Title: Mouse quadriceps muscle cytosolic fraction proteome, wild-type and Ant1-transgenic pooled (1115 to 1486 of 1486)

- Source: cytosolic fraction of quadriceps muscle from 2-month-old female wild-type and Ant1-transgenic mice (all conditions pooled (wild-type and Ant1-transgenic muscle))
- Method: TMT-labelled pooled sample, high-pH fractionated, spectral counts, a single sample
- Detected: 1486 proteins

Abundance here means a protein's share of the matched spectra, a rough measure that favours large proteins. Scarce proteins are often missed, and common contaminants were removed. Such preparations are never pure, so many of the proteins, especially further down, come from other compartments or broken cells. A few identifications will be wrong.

rank	symbol	protein	abundance (ppm)
1115	Atpaf2	ATP synthase mitochondrial F1 complex assembly factor 2	100
1116	Sh3bgrl3	SH3 domain-binding glutamic acid-rich-like protein 3	100
1117	Ndufs8	NADH dehydrogenase [ubiquinone] iron-sulfur protein 8, mitochondrial	100
1118	Rpl6	Large ribosomal subunit protein eL6	100
1119	Lzic	Protein LZIC	100
1120	Myh7	Myosin-7	100
1121	Trappc3	Trafficking protein particle complex subunit 3	100
1122	Ighm	Immunoglobulin heavy constant mu	100
1123	Fth1	Ferritin heavy chain	100
1124	Inmt	Indolethylamine N-methyltransferase	100
1125	Hsd17b8	(3R)-3-hydroxyacyl-CoA dehydrogenase	100
1126	Nes	Nestin	100
1127	Sec31a	Protein transport protein Sec31A	100
1128	Gsk3a	Glycogen synthase kinase-3 alpha	100
1129	Rps13	Small ribosomal subunit protein uS15	100
1130	Sqor	Sulfide:quinone oxidoreductase, mitochondrial	100
1131	Copb1	Coatomer subunit beta	100
1132	Xpo7	Exportin-7	100
1133	Eef1e1	Eukaryotic translation elongation factor 1 epsilon-1	100
1134	Pgm3	Phosphoacetylglucosamine mutase	100
1135	Fam136a	Protein FAM136A	100
1136	Decr1	2,4-dienoyl-CoA reductase [(3E)-enoyl-CoA-producing], mitochondrial	100
1137	Hspbp1	Hsp70-binding protein 1	100
1138	Synpo2	Synaptopodin-2	100
1139	Hnrnpul1	Heterogeneous nuclear ribonucleoprotein U-like protein 1	100
1140	Prmt5	Protein arginine N-methyltransferase 5	100
1141	Tbcd	Tubulin-specific chaperone D	100
1142	Ado	2-aminoethanethiol dioxygenase	100
1143	Tsn	Translin	100
1144	Dag1	Dystroglycan 1	100
1145	Itih2	Inter-alpha-trypsin inhibitor heavy chain H2	100
1146	Itih1	Inter-alpha-trypsin inhibitor heavy chain H1	100
1147	Igbp1	Immunoglobulin-binding protein 1	100
1148	Akt2	RAC-beta serine/threonine-protein kinase	100
1149	Samhd1	Deoxynucleoside triphosphate triphosphohydrolase SAMHD1	100
1150	Ctbp1	C-terminal-binding protein 1	100
1151	Aldh1l1	Cytosolic 10-formyltetrahydrofolate dehydrogenase	100
1152	Atp6v1b2	V-type proton ATPase subunit B, brain isoform	100
1153	Txndc5	Thioredoxin domain-containing protein 5	100
1154	Gpd2	Glycerol-3-phosphate dehydrogenase, mitochondrial	100
1155	Cap1	Adenylyl cyclase-associated protein 1	100
1156	Herc4	Probable E3 ubiquitin-protein ligase HERC4	100
1157	Cd36	Platelet glycoprotein 4	100
1158	Sec23a	Protein transport protein Sec23A	100
1159	Gaa	Lysosomal alpha-glucosidase	100
1160	Abat	4-aminobutyrate aminotransferase, mitochondrial	100
1161	Apoe	Apolipoprotein E	100
1162	P01878	Ig alpha chain C region	100
1163	Get3	ATPase GET3	100
1164	Prkag1	5'-AMP-activated protein kinase subunit gamma-1	100
1165	Fxn	Frataxin, mitochondrial	100
1166	Ttc38	Tetratricopeptide repeat protein 38	100
1167	Gpx4	Phospholipid hydroperoxide glutathione peroxidase GPX4	100
1168	Iqgap1	Ras GTPase-activating-like protein IQGAP1	100
1169	Ppp6c	Serine/threonine-protein phosphatase 6 catalytic subunit	100
1170	Memo1	Protein MEMO1	100
1171	Mlycd	Malonyl-CoA decarboxylase, mitochondrial	100
1172	Gimap4	GTPase IMAP family member 4	100
1173	Rpl17	Large ribosomal subunit protein uL22	100
1174	Nrap	Nebulin-related-anchoring protein	100
1175	Chchd3	MICOS complex subunit Mic19	100
1176	Ggct	Gamma-glutamylcyclotransferase	100
1177	Scrn1	Secernin-1	82
1178	Ctsz	Cathepsin Z	82
1179	Chchd2	Coiled-coil-helix-coiled-coil-helix domain-containing protein 2	82
1180	Phyhd1	Phytanoyl-CoA dioxygenase domain-containing protein 1	82
1181	Smpx	Small muscular protein	82
1182	Dtd1	D-aminoacyl-tRNA deacylase 1	82
1183	Trim54	Tripartite motif-containing protein 54	82
1184	Ndufa13	NADH dehydrogenase [ubiquinone] 1 alpha subcomplex subunit 13	82
1185	Fbln5	Fibulin-5	82
1186	Ncdn	Neurochondrin	82
1187	Nfs1	Cysteine desulfurase	82
1188	Actl6a	Actin-like protein 6A	82
1189	Atp6v1c1	V-type proton ATPase subunit C 1	82
1190	Ephx1	Epoxide hydrolase 1	82
1191	Eci2	Enoyl-CoA delta isomerase 2	82
1192	Lypla2	Acyl-protein thioesterase 2	82
1193	Sae1	SUMO-activating enzyme subunit 1	82
1194	Dctpp1	dCTP pyrophosphatase 1	82
1195	Cnpy2	Protein canopy homolog 2	82
1196	Fn3k	Fructosamine-3-kinase	82
1197	Mecr	Enoyl-[acyl-carrier-protein] reductase, mitochondrial	82
1198	Isca2	Iron-sulfur cluster assembly 2 homolog, mitochondrial	82
1199	Plin3	Perilipin-3	82
1200	Echdc1	Ethylmalonyl-CoA decarboxylase	82
1201	Fis1	Mitochondrial fission 1 protein	82
1202	Coro7	Coronin-7	82
1203	Eef1akmt1	EEF1A lysine methyltransferase 1	82
1204	Pfkp	ATP-dependent 6-phosphofructokinase, platelet type	82
1205	Cryl1	Lambda-crystallin homolog	82
1206	Ube2h	Ubiquitin-conjugating enzyme E2 H	82
1207	Lancl2	LanC-like protein 2	82
1208	Chordc1	Cysteine and histidine-rich domain-containing protein 1	82
1209	Camk2a	Calcium/calmodulin-dependent protein kinase type II subunit alpha	82
1210	Mapre3	Microtubule-associated protein RP/EB family member 3	82
1211	Tcap	Telethonin	82
1212	Nppa	Natriuretic peptides A	82
1213	Mpz	Myelin protein P0	82
1214	Map2k4	Dual specificity mitogen-activated protein kinase kinase 4	82
1215	Ctsh	Pro-cathepsin H	82
1216	S100a11	Protein S100-A11	82
1217	Rps20	Small ribosomal subunit protein uS10	82
1218	Dynlrb1	Dynein light chain roadblock-type 1	82
1219	Arfgap2	ADP-ribosylation factor GTPase-activating protein 2	82
1220	G3bp1	Ras GTPase-activating protein-binding protein 1	82
1221	Ambp	Protein AMBP	82
1222	Cfi	Complement factor I	82
1223	Fnta	Protein farnesyltransferase/geranylgeranyltransferase type-1 subunit alpha	82
1224	Pcp4l1	Purkinje cell protein 4-like protein 1	82
1225	Dusp29	Dual specificity phosphatase 29	82
1226	Gmppb	Mannose-1-phosphate guanylyltransferase catalytic subunit beta	82
1227	Septin11	Septin-11	82
1228	Prr33	Proline-rich protein 33	82
1229	Nudt4	Diphosphoinositol polyphosphate phosphohydrolase 2	82
1230	Polr2h	DNA-directed RNA polymerases I, II, and III subunit RPABC3	82
1231	Mmab	Corrinoid adenosyltransferase MMAB	82
1232	Sars2	Serine--tRNA ligase, mitochondrial	82
1233	Tmed10	Transmembrane emp24 domain-containing protein 10	82
1234	Vps26a	Vacuolar protein sorting-associated protein 26A	82
1235	Rabep1	Rab GTPase-binding effector protein 1	82
1236	Myom3	Myomesin-3	82
1237	Adss2	Adenylosuccinate synthetase isozyme 2	82
1238	Pygl	Glycogen phosphorylase, liver form	82
1239	Rras	Ras-related protein R-Ras	82
1240	Rac1	Ras-related C3 botulinum toxin substrate 1	82
1241	Vapb	Vesicle-associated membrane protein-associated protein B	82
1242	Ccdc6	Coiled-coil domain-containing protein 6	82
1243	Gls	Glutaminase kidney isoform, mitochondrial	82
1244	Purb	Transcriptional regulator protein Pur-beta	82
1245	Bckdk	Branched-chain alpha-ketoacid dehydrogenase kinase	82
1246	Klc2	Kinesin light chain 2	82
1247	Gpx1	Glutathione peroxidase 1	82
1248	Nudt19	Acyl-coenzyme A diphosphatase NUDT19	82
1249	Apex1	DNA repair nuclease/redox regulator APEX1	82
1250	Ppic	Peptidyl-prolyl cis-trans isomerase C	82
1251	Map2k1	Dual specificity mitogen-activated protein kinase kinase 1	82
1252	Cdkn1b	Cyclin-dependent kinase inhibitor 1B	82
1253	Cav1	Caveolin-1	82
1254	Ace	Angiotensin-converting enzyme	82
1255	Fmod	Fibromodulin	82
1256	Rabggtb	Geranylgeranyl transferase type-2 subunit beta	82
1257	Opa1	Dynamin-like GTPase OPA1, mitochondrial	82
1258	Lztfl1	Leucine zipper transcription factor-like protein 1	82
1259	Strn3	Striatin-3	82
1260	Pbdc1	Protein PBDC1	82
1261	Tomm70	Mitochondrial import receptor subunit TOM70	82
1262	Ranbp3	Ran-binding protein 3	82
1263	Man2c1	Alpha-mannosidase 2C1	82
1264	Lars2	Probable leucine--tRNA ligase, mitochondrial	82
1265	Gspt1	Eukaryotic peptide chain release factor GTP-binding subunit ERF3A	82
1266	Acad9	Complex I assembly factor ACAD9, mitochondrial	82
1267	Ppm1f	Protein phosphatase 1F	82
1268	Nadk2	NAD kinase 2, mitochondrial	82
1269	Tiprl	TIP41-like protein	82
1270	Htatsf1	17S U2 SnRNP complex component HTATSF1	82
1271	Lpp	Lipoma-preferred partner homolog	82
1272	Naa50	N-alpha-acetyltransferase 50	82
1273	Arcn1	Coatomer subunit delta	82
1274	Lrrc47	Leucine-rich repeat-containing protein 47	82
1275	G6pdx	Glucose-6-phosphate 1-dehydrogenase X	82
1276	Eif4e	Eukaryotic translation initiation factor 4E	82
1277	Rab7a	Ras-related protein Rab-7a	82
1278	Rps15a	Small ribosomal subunit protein uS8	82
1279	Dynll2	Dynein light chain 2, cytoplasmic	82
1280	Adprs	ADP-ribosylhydrolase ARH3	82
1281	Acad10	Acyl-CoA dehydrogenase family member 10	82
1282	Vamp3	Vesicle-associated membrane protein 3	82
1283	Abhd11	sn-1-specific diacylglycerol lipase ABHD11	82
1284	Sh3kbp1	SH3 domain-containing kinase-binding protein 1	82
1285	Vps36	Vacuolar protein-sorting-associated protein 36	82
1286	Tbrg4	FAST kinase domain-containing protein 4	82
1287	Bag2	BAG family molecular chaperone regulator 2	82
1288	Nrbp1	Nuclear receptor-binding protein	82
1289	Eif3m	Eukaryotic translation initiation factor 3 subunit M	82
1290	Rtcb	RNA-splicing ligase RtcB homolog	82
1291	Nudt7	Peroxisomal coenzyme A diphosphatase NUDT7	82
1292	Cox6c	Cytochrome c oxidase subunit 6C	82
1293	Rab5a	Ras-related protein Rab-5A	82
1294	Tecr	Very-long-chain enoyl-CoA reductase	82
1295	Qrsl1	Glutamyl-tRNA(Gln) amidotransferase subunit A, mitochondrial	82
1296	Eif2b5	Translation initiation factor eIF2B subunit epsilon	82
1297	Ndufa5	NADH dehydrogenase [ubiquinone] 1 alpha subcomplex subunit 5	82
1298	H6pd	GDH/6PGL endoplasmic bifunctional protein	82
1299	Ttc19	Tetratricopeptide repeat protein 19, mitochondrial	82
1300	Rps17	Small ribosomal subunit protein eS17	82
1301	Coq7	NADPH-dependent 3-demethoxyubiquinone 3-hydroxylase, mitochondrial	82
1302	Rplp2	Large ribosomal subunit protein P2	82
1303	H2az2	Histone H2A.V	82
1304	Tom1l2	TOM1-like protein 2	82
1305	Cstb	Cystatin-B	82
1306	Cd34	Hematopoietic progenitor cell antigen CD34	82
1307	Usp7	Ubiquitin carboxyl-terminal hydrolase 7	82
1308	Dync1li2	Cytoplasmic dynein 1 light intermediate chain 2	82
1309	Pgm2	Phosphopentomutase	82
1310	Rragd	Ras-related GTP-binding protein D	82
1311	Prune1	Exopolyphosphatase PRUNE1	82
1312	Rcn2	Reticulocalbin-2	82
1313	Pdcl3	Phosducin-like protein 3	82
1314	Cars2	Probable cysteine--tRNA ligase, mitochondrial	82
1315	Stx7	Syntaxin-7	62
1316	Creg1	Protein CREG1	62
1317	P06330	Ig heavy chain V region AC38 205.12	62
1318	Ctsl	Procathepsin L	62
1319	S100a4	Protein S100-A4	62
1320	Slc3a2	Amino acid transporter heavy chain SLC3A2	62
1321	Gnai2	Guanine nucleotide-binding protein G(i) subunit alpha-2	62
1322	Itgb1	Integrin beta-1	62
1323	Hmgn2	Non-histone chromosomal protein HMG-17	62
1324	Isca1	Iron-sulfur cluster assembly 1 homolog, mitochondrial	62
1325	Lpl	Lipoprotein lipase	62
1326	Synj2bp	Synaptojanin-2-binding protein	62
1327	Urm1	Ubiquitin-related modifier 1	62
1328	Hhatl	Protein-cysteine N-palmitoyltransferase HHAT-like protein	62
1329	Ssbp1	Single-stranded DNA-binding protein, mitochondrial	62
1330	Mtfr1l	Mitochondrial fission regulator 1-like	62
1331	Nudt8	Mitochondrial coenzyme A diphosphatase NUDT8	62
1332	Ndufa6	NADH dehydrogenase [ubiquinone] 1 alpha subcomplex subunit 6	62
1333	Rps21	Small ribosomal subunit protein eS21	62
1334	Rwdd1	RWD domain-containing protein 1	62
1335	Fdx2	Ferredoxin-2, mitochondrial	62
1336	Mydgf	Myeloid-derived growth factor	62
1337	Rrbp1	Ribosome-binding protein 1	62
1338	Msi2	RNA-binding protein Musashi homolog 2	62
1339	Osbpl1a	Oxysterol-binding protein-related protein 1	62
1340	Hnmt	Histamine N-methyltransferase	62
1341	Lgalsl	Galectin-related protein	62
1342	Atad1	Outer mitochondrial transmembrane helix translocase	62
1343	Lhpp	Phospholysine phosphohistidine inorganic pyrophosphate phosphatase	62
1344	Ppp1r14c	Protein phosphatase 1 regulatory subunit 14C	62
1345	Ccdc124	Coiled-coil domain-containing protein 124	62
1346	Slc7a5	Large neutral amino acids transporter small subunit 1	62
1347	Ccs	Copper chaperone for superoxide dismutase	62
1348	Copg1	Coatomer subunit gamma-1	62
1349	Glrx	Glutaredoxin-1	62
1350	Aldh9a1	4-trimethylaminobutyraldehyde dehydrogenase	62
1351	Mbnl1	Muscleblind-like protein 1	62
1352	Mrpl39	Large ribosomal subunit protein mL39	62
1353	Mettl26	Methyltransferase-like 26	62
1354	Ndufa8	NADH dehydrogenase [ubiquinone] 1 alpha subcomplex subunit 8	62
1355	Trmt112	Multifunctional methyltransferase subunit TRM112-like protein	62
1356	Cpn2	Carboxypeptidase N subunit 2	62
1357	Eif4e3	Eukaryotic translation initiation factor 4E type 3	62
1358	Prxl2b	Prostamide/prostaglandin F synthase	62
1359	Mrpl12	Large ribosomal subunit protein bL12m	62
1360	Gpld1	Phosphatidylinositol-glycan-specific phospholipase D	62
1361	Ppcs	Phosphopantothenate--cysteine ligase	62
1362	Vps37c	Vacuolar protein sorting-associated protein 37C	62
1363	Lamp1	Lysosome-associated membrane glycoprotein 1	62
1364	Wbp2	WW domain-binding protein 2	62
1365	Sgca	Alpha-sarcoglycan	62
1366	Nucb2	Nucleobindin-2	62
1367	Ube2i	SUMO-conjugating enzyme UBC9	62
1368	Hmgb1	High mobility group protein B1	62
1369	Rpl8	Large ribosomal subunit protein uL2	62
1370	Rpl31	Large ribosomal subunit protein eL31	62
1371	Sumo2	Small ubiquitin-related modifier 2	62
1372	Slc16a3	Monocarboxylate transporter 4	62
1373	Cox7a1	Cytochrome c oxidase subunit 7A1, mitochondrial	62
1374	Slc16a1	Monocarboxylate transporter 1	62
1375	Brcc3	Lys-63-specific deubiquitinase BRCC36	62
1376	Fdx1	Adrenodoxin, mitochondrial	62
1377	Gpx3	Glutathione peroxidase 3	62
1378	Cox6a2	Cytochrome c oxidase subunit 6A2, mitochondrial	62
1379	Ap1g1	AP-1 complex subunit gamma-1	62
1380	Rpl19	Large ribosomal subunit protein eL19	62
1381	Ctsc	Dipeptidyl peptidase 1	62
1382	Mrpl38	Large ribosomal subunit protein mL38	62
1383	Flot2	Flotillin-2	62
1384	Plin1	Perilipin-1	62
1385	Vps26b	Vacuolar protein sorting-associated protein 26B	62
1386	Maob	Amine oxidase [flavin-containing] B	62
1387	Rcn3	Reticulocalbin-3	62
1388	Sephs1	Selenide, water dikinase 1	62
1389	Nucks1	Nuclear ubiquitous casein and cyclin-dependent kinase substrate 1	62
1390	Spag7	Sperm-associated antigen 7	62
1391	Mtch2	Mitochondrial carrier homolog 2	62
1392	Atp5mk	ATP synthase F(0) complex subunit k, mitochondrial	62
1393	Rpl10	Large ribosomal subunit protein uL16	62
1394	Mob4	MOB-like protein phocein	62
1395	Prkab2	5'-AMP-activated protein kinase subunit beta-2	62
1396	Abcf1	ATP-binding cassette sub-family F member 1	62
1397	Btf3	Transcription factor BTF3	62
1398	Eif2b4	Translation initiation factor eIF2B subunit delta	62
1399	Pdlim1	PDZ and LIM domain protein 1	62
1400	Camk1	Calcium/calmodulin-dependent protein kinase type 1	62
1401	Fkbp7	Peptidyl-prolyl cis-trans isomerase FKBP7	62
1402	Acsf3	Malonate--CoA ligase ACSF3, mitochondrial	62
1403	Faf1	FAS-associated factor 1	62
1404	Fus	RNA-binding protein FUS	62
1405	Rpl27	Large ribosomal subunit protein eL27	62
1406	Rps24	Small ribosomal subunit protein eS24	62
1407	Rps25	Small ribosomal subunit protein eS25	62
1408	Rsu1	Ras suppressor protein 1	62
1409	Eml1	Echinoderm microtubule-associated protein-like 1	62
1410	Clu	Clusterin	62
1411	Niban1	Protein Niban 1	62
1412	Atp6v1e1	V-type proton ATPase subunit E 1	62
1413	Mypn	Myopalladin	62
1414	Ubr3	E3 ubiquitin-protein ligase UBR3	62
1415	Eps15l1	Epidermal growth factor receptor substrate 15-like 1	62
1416	Ddx19a	ATP-dependent RNA helicase DDX19A	62
1417	Sptbn1	Spectrin beta chain, non-erythrocytic 1	62
1418	Sec23ip	SEC23-interacting protein	62
1419	Nudt16	U8 snoRNA-decapping enzyme	62
1420	Inppl1	Phosphatidylinositol 3,4,5-trisphosphate 5-phosphatase 2	62
1421	Pa2g4	Proliferation-associated protein 2G4	62
1422	Rpia	Ribose-5-phosphate isomerase	62
1423	Ank3	Ankyrin-3	62
1424	Timm44	Mitochondrial import inner membrane translocase subunit TIM44	62
1425	Eno2	Gamma-enolase	62
1426	Serpina1e	Alpha-1-antitrypsin 1-5	62
1427	Aldh1b1	Aldehyde dehydrogenase X, mitochondrial	62
1428	Hspa4l	Heat shock 70 kDa protein 4L	62
1429	Cbr3	Carbonyl reductase [NADPH] 3	62
1430	Nln	Neurolysin, mitochondrial	62
1431	Ddi2	Protein DDI1 homolog 2	62
1432	Ddt	D-dopachrome decarboxylase	62
1433	Myoc	Myocilin	62
1434	Crkl	Crk-like protein	62
1435	Birc6	Dual E2 ubiquitin-conjugating enzyme/E3 ubiquitin-protein ligase BIRC6	62
1436	Gcat	2-amino-3-ketobutyrate coenzyme A ligase, mitochondrial	62
1437	Gsn	Gelsolin	62
1438	Gfus	GDP-L-fucose synthase	62
1439	Psmb8	Proteasome subunit beta type-8	62
1440	Ftl1	Ferritin light chain 1	62
1441	Stat3	Signal transducer and activator of transcription 3	62
1442	Eps15	Epidermal growth factor receptor substrate 15	62
1443	Carns1	Carnosine synthase 1	62
1444	Msrb2	Methionine-R-sulfoxide reductase B2, mitochondrial	62
1445	Mapda	N6-Methyl-AMP deaminase	62
1446	Actr10	Actin-related protein 10	62
1447	RtcA	RNA 3'-terminal phosphate cyclase	62
1448	Rpn2	Dolichyl-diphosphooligosaccharide--protein glycosyltransferase subunit 2	62
1449	Nudt12	NAD-capped RNA hydrolase NUDT12	62
1450	Ndufb10	NADH dehydrogenase [ubiquinone] 1 beta subcomplex subunit 10	62
1451	Acox3	Peroxisomal acyl-coenzyme A oxidase 3	62
1452	Ngly1	Peptide-N(4)-(N-acetyl-beta-glucosaminyl)asparagine amidase	62
1453	Tacc2	Transforming acidic coiled-coil-containing protein 2	62
1454	Acss2	Acetyl-coenzyme A synthetase, cytoplasmic	62
1455	Rnf7	RING-box protein 2	62
1456	Sra1	Steroid receptor RNA activator 1	62
1457	Rab1a	Ras-related protein Rab-1A	62
1458	Acot4	Peroxisomal succinyl-coenzyme A thioesterase	62
1459	Bgn	Biglycan	62
1460	Arpp19	cAMP-regulated phosphoprotein 19	62
1461	Comp	Cartilage oligomeric matrix protein	62
1462	Rabgap1	Rab GTPase-activating protein 1	62
1463	Itih4	Inter alpha-trypsin inhibitor, heavy chain 4	62
1464	Ptrhd1	Putative peptidyl-tRNA hydrolase PTRHD1	62
1465	Snx2	Sorting nexin-2	62
1466	Txndc12	Thioredoxin domain-containing protein 12	62
1467	Ndufb5	NADH dehydrogenase [ubiquinone] 1 beta subcomplex subunit 5, mitochondrial	62
1468	RTRAF	RNA transcription, translation and transport factor protein	62
1469	Atpaf1	ATP synthase mitochondrial F1 complex assembly factor 1	62
1470	Ppp1r12b	Protein phosphatase 1 regulatory subunit 12B	62
1471	Enoph1	Enolase-phosphatase E1	62
1472	Bola2	BolA-like protein 2	62
1473	Efemp1	EGF-containing fibulin-like extracellular matrix protein 1	62
1474	Pithd1	PITH domain-containing protein 1	62
1475	Cdnf	Cerebral dopamine neurotrophic factor	62
1476	Dhrs7c	Dehydrogenase/reductase SDR family member 7C	62
1477	Trip10	Cdc42-interacting protein 4	62
1478	Nek9	Serine/threonine-protein kinase Nek9	62
1479	Abhd14b	Putative protein-lysine deacylase ABHD14B	62
1480	Oxnad1	Oxidoreductase NAD-binding domain-containing protein 1	62
1481	Poldip2	Polymerase delta-interacting protein 2	62
1482	Ndufs2	NADH dehydrogenase [ubiquinone] iron-sulfur protein 2, mitochondrial	62
1483	Dhrs4	Dehydrogenase/reductase SDR family member 4	62
1484	Nasp	Nuclear autoantigenic sperm protein	62
1485	Mrpl49	Large ribosomal subunit protein mL49	62
1486	Arih2	E3 ubiquitin-protein ligase ARIH2	62